## Glycine max GLYMA_14G085600 – Cysteine proteinase

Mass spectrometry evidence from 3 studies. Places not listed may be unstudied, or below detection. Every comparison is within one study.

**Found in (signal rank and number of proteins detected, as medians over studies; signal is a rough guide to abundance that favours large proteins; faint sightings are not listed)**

- leaf: #190 of 1800 (3 studies, 130 to 440)
- leaf (Glycine max with Tetranychus urticae): #310 of 840 (1 study)

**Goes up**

- first trifoliate leaves of soybean (Williams 82) seedlings grown hydroponically; low phosphate vs high phosphate: 2.4-fold (n=3)